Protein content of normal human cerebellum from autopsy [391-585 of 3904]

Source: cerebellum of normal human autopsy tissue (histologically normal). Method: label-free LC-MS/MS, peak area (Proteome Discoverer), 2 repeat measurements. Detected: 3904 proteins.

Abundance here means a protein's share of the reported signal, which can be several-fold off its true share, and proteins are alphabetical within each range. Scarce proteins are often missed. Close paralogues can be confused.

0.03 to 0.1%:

| gene | protein |
| --- | --- |
| ALDH5A1 | Succinate-semialdehyde dehydrogenase, mitochondrial |
| ANXA6 | Annexin A6 |
| APEX1 | DNA repair nuclease/redox regulator APEX1 |
| ATP5PF | ATP synthase peripheral stalk subunit F6, mitochondrial |
| COX5A | Cytochrome c oxidase subunit 5A, mitochondrial |
| DDX17 | Probable ATP-dependent RNA helicase DDX17 |
| DLD | Dihydrolipoyl dehydrogenase, mitochondrial |
| EIF4A1 | Eukaryotic initiation factor 4A-I |
| GSTM2 | Glutathione S-transferase Mu 2 |
| GSTM3 | Glutathione S-transferase Mu 3 |
| HSP90B1 | Endoplasmin |
| HSPA12A | Heat shock 70 kDa protein 12A |
| IMMT | MICOS complex subunit MIC60 |
| MAP1A | Microtubule-associated protein 1A |
| MAPT | Microtubule-associated protein tau |
| NCL | Nucleolin |
| NDUFV2 | NADH dehydrogenase [ubiquinone] flavoprotein 2, mitochondrial |
| OXCT1 | Succinyl-CoA:3-ketoacid coenzyme A transferase 1, mitochondrial |
| PAFAH1B3 | Platelet-activating factor acetylhydrolase IB subunit alpha1 |
| PCBP3 | Poly(rC)-binding protein 3 |
| PDIA3 | Protein disulfide-isomerase A3 |
| PLEC | Plectin |
| PPP2CA | Serine/threonine-protein phosphatase 2A catalytic subunit alpha isoform |
| PPP2CB | Serine/threonine-protein phosphatase 2A catalytic subunit beta isoform |
| PTMS | Parathymosin |
| PTPRZ1 | Receptor-type tyrosine-protein phosphatase zeta |
| RAB7A | Ras-related protein Rab-7a |
| SEPTIN11 | Septin-11 |
| SNAP25 | Synaptosomal-associated protein 25 |
| STX1A | Syntaxin-1A |
| SUCLG1 | Succinate--CoA ligase [ADP/GDP-forming] subunit alpha, mitochondrial |
| SUMO2 | Small ubiquitin-related modifier 2 |
| TMT1A | Thiol S-methyltransferase TMT1A |
| XRCC6 | X-ray repair cross-complementing protein 6 |

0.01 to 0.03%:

| gene | description |
| --- | --- |
| ACOT7 | Cytosolic acyl coenzyme A thioester hydrolase |
| ACTN4 | Alpha-actinin-4 |
| ACTR1A | Alpha-centractin |
| ACTR1B | Beta-centractin |
| ADD2 | Beta-adducin |
| AKR1B15 | Aldo-keto reductase family 1 member B15 |
| ALDH1L1 | Cytosolic 10-formyltetrahydrofolate dehydrogenase |
| ALDH7A1 | Alpha-aminoadipic semialdehyde dehydrogenase |
| ALDH9A1 | 4-trimethylaminobutyraldehyde dehydrogenase |
| AMPH | Amphiphysin |
| AP2A1 | AP-2 complex subunit alpha-1 |
| AP2B1 | AP-2 complex subunit beta |
| AP2M1 | AP-2 complex subunit mu |
| AQP4 | Aquaporin-4 |
| ARF3 | ADP-ribosylation factor 3 |
| ARF4 | ADP-ribosylation factor 4 |
| ARF5 | ADP-ribosylation factor 5 |
| ATP2A3 | Sarcoplasmic/endoplasmic reticulum calcium ATPase 3 |
| ATP6V1B1 | V-type proton ATPase subunit B, kidney isoform |
| ATP6V1H | V-type proton ATPase subunit H |
| BCAN | Brevican core protein |
| CA4 | Carbonic anhydrase 4 |
| CALR | Calreticulin |
| CAND1 | Cullin-associated NEDD8-dissociated protein 1 |
| CCT2 | T-complex protein 1 subunit beta |
| CCT3 | T-complex protein 1 subunit gamma |
| CCT4 | T-complex protein 1 subunit delta |
| CCT6A | T-complex protein 1 subunit zeta |
| CCT7 | T-complex protein 1 subunit eta |
| CCT8 | T-complex protein 1 subunit theta |
| CD59 | CD59 glycoprotein |
| CDC42 | Cell division control protein 42 homolog |
| CISD1 | CDGSH iron-sulfur domain-containing protein 1 |
| CLTB | Clathrin light chain B |
| CLU | Clusterin |
| CNRIP1 | CB1 cannabinoid receptor-interacting protein 1 |
| COX6C | Cytochrome c oxidase subunit 6C |
| COX7C | Cytochrome c oxidase subunit 7C, mitochondrial |
| CPLX2 | Complexin-2 |
| CYC1 | Cytochrome c1, heme protein, mitochondrial |
| CYCS | Cytochrome c |
| DDX5 | Probable ATP-dependent RNA helicase DDX5 |
| DHX9 | ATP-dependent RNA helicase A |
| ECH1 | Delta(3,5)-Delta(2,4)-dienoyl-CoA isomerase, mitochondrial |
| EPB41L1 | Band 4.1-like protein 1 |
| ESD | S-formylglutathione hydrolase |
| ESRP1 | Epithelial splicing regulatory protein 1 |
| ESRP2 | Epithelial splicing regulatory protein 2 |
| FABP5 | Fatty acid-binding protein 5 |
| FANCI | Fanconi anemia group I protein |
| FHL1 | Four and a half LIM domains protein 1 |
| FKBP4 | Peptidyl-prolyl cis-trans isomerase FKBP4 |
| FSCN1 | Fascin |
| GDAP1 | Ganglioside-induced differentiation-associated protein 1 |
| GLS | Glutaminase kidney isoform, mitochondrial |
| GNAQ | Guanine nucleotide-binding protein G(q) subunit alpha |
| GNAZ | Guanine nucleotide-binding protein G(z) subunit alpha |
| GNG3 | Guanine nucleotide-binding protein G(I)/G(S)/G(O) subunit gamma-3 |
| GNG4 | Guanine nucleotide-binding protein G(I)/G(S)/G(O) subunit gamma-4 |
| GPX4 | Phospholipid hydroperoxide glutathione peroxidase GPX4 |
| GRHPR | Glyoxylate reductase/hydroxypyruvate reductase |
| GSTO1 | Glutathione S-transferase omega-1 |
| HADHA | Trifunctional enzyme subunit alpha, mitochondrial |
| HADHB | Trifunctional enzyme subunit beta, mitochondrial |
| HAPLN2 | Hyaluronan and proteoglycan link protein 2 |
| HEPACAM | Hepatic and glial cell adhesion molecule |
| HK2 | Hexokinase-2 |
| HNRNPA0 | Heterogeneous nuclear ribonucleoprotein A0 |
| HNRNPH3 | Heterogeneous nuclear ribonucleoprotein H3 |
| HNRNPL | Heterogeneous nuclear ribonucleoprotein L |
| HP1BP3 | Heterochromatin protein 1-binding protein 3 |
| HPCAL4 | Hippocalcin-like protein 4 |
| HRAS | GTPase HRas |
| HSP90AA5P | Putative heat shock protein HSP 90-alpha A5 |
| HSP90AB4P | Putative heat shock protein HSP 90-beta 4 |
| HSPA4 | Heat shock 70 kDa protein 4 |
| HSPH1 | Heat shock protein 105 kDa |
| IDH3G | Isocitrate dehydrogenase [NAD] subunit gamma, mitochondrial |
| IGHG3 | Immunoglobulin heavy constant gamma 3 |
| IGKC | Immunoglobulin kappa constant |
| ILF2 | Interleukin enhancer-binding factor 2 |
| ITPR2 | Inositol 1,4,5-trisphosphate-gated calcium channel ITPR2 |
| ITPR3 | Inositol 1,4,5-trisphosphate-gated calcium channel ITPR3 |
| KHSRP | Far upstream element-binding protein 2 |
| KIT | Mast/stem cell growth factor receptor Kit |
| KRAS | GTPase KRas |
| KRT1 | Keratin, type II cytoskeletal 1 |
| KRT77 | Keratin, type II cytoskeletal 1b |
| LSAMP | Limbic system-associated membrane protein |
| MAP1LC3A | Microtubule-associated protein 1 light chain 3 alpha |
| MAP1LC3B2 | Microtubule-associated protein 1 light chain 3 beta 2 |
| MAP6 | Microtubule-associated protein 6 |
| MECP2 | Methyl-CpG-binding protein 2 |
| MT3 | Metallothionein-3 |
| MYL6 | Myosin light polypeptide 6 |
| NCDN | Neurochondrin |
| NDUFA9 | NADH dehydrogenase [ubiquinone] 1 alpha subcomplex subunit 9, mitochondrial |
| NDUFS2 | NADH dehydrogenase [ubiquinone] iron-sulfur protein 2, mitochondrial |
| NIPSNAP1 | Protein NipSnap homolog 1 |
| NME1 | Nucleoside diphosphate kinase A |
| NNT | NAD(P) transhydrogenase, mitochondrial |
| NPM1 | Nucleophosmin |
| NRCAM | Neuronal cell adhesion molecule |
| OTUB1 | Ubiquitin thioesterase OTUB1 |
| PACSIN1 | Protein kinase C and casein kinase substrate in neurons protein 1 |
| PAFAH1B2 | Platelet-activating factor acetylhydrolase IB subunit alpha2 |
| PCMT1 | Protein-L-isoaspartate(D-aspartate) O-methyltransferase |
| PDGFRA | Platelet-derived growth factor receptor alpha |
| PDGFRB | Platelet-derived growth factor receptor beta |
| PDXK | Pyridoxal kinase |
| PEA15 | Astrocytic phosphoprotein PEA-15 |
| PFKM | ATP-dependent 6-phosphofructokinase, muscle type |
| PGM1 | Phosphoglucomutase-1 |
| PHGDH | D-3-phosphoglycerate dehydrogenase |
| PPA1 | Inorganic pyrophosphatase |
| PPIB | Peptidyl-prolyl cis-trans isomerase B |
| PPP1CA | Serine/threonine-protein phosphatase PP1-alpha catalytic subunit |
| PPP1CB | Serine/threonine-protein phosphatase PP1-beta catalytic subunit |
| PPP1CC | Serine/threonine-protein phosphatase PP1-gamma catalytic subunit |
| PTPA | Serine/threonine-protein phosphatase 2A activator |
| RAB2A | Ras-related protein Rab-2A |
| RAB2B | Ras-related protein Rab-2B |
| RAP1A | Ras-related protein Rap-1A |
| RAP1B | Ras-related protein Rap-1b |
| RBMX | RNA-binding motif protein, X chromosome |
| RBMXL1 | RNA binding motif protein, X-linked-like-1 |
| RHOA | Transforming protein RhoA |
| RHOC | Rho-related GTP-binding protein RhoC |
| RPL23 | Large ribosomal subunit protein uL14 |
| RTN4 | Reticulon-4 |
| S100A6 | Protein S100-A6 |
| SAA1 | Serum amyloid A-1 protein |
| SELENBP1 | Methanethiol oxidase |
| SEPTIN3 | Neuronal-specific septin-3 |
| SEPTIN4 | Septin-4 |
| SEPTIN5 | Septin-5 |
| SFXN1 | Sideroflexin-1 |
| SIRT2 | NAD-dependent protein deacetylase sirtuin-2 |
| SKP1 | S-phase kinase-associated protein 1 |
| SLC25A13 | Electrogenic aspartate/glutamate antiporter SLC25A13, mitochondrial |
| SLC25A22 | Mitochondrial glutamate carrier 1 |
| SLC4A4 | Electrogenic sodium bicarbonate cotransporter 1 |
| SRSF3 | Serine/arginine-rich splicing factor 3 |
| SRSF7 | Serine/arginine-rich splicing factor 7 |
| STIP1 | Stress-induced-phosphoprotein 1 |
| SYNCRIP | Heterogeneous nuclear ribonucleoprotein Q |
| SYNGR3 | Synaptogyrin-3 |
| SYT2 | Synaptotagmin-2 |
| TAGLN3 | Transgelin-3 |
| TBCA | Tubulin-specific chaperone A |
| THY1 | Thy-1 membrane glycoprotein |
| TMPO | Lamina-associated polypeptide 2, isoforms beta/gamma |
| TMSB4X | Thymosin beta-4 |
| UBE2D3 | Ubiquitin-conjugating enzyme E2 D3 |
| UBE2N | Ubiquitin-conjugating enzyme E2 N |
| UQCR10 | Cytochrome b-c1 complex subunit 9 |
| UQCRFS1P1 | Putative cytochrome b-c1 complex subunit Rieske-like protein 1 |
| UQCRH | Cytochrome b-c1 complex subunit 6, mitochondrial |
| UQCRQ | Cytochrome b-c1 complex subunit 8 |
| WDR1 | WD repeat-containing protein 1 |
| XRCC5 | X-ray repair cross-complementing protein 5 |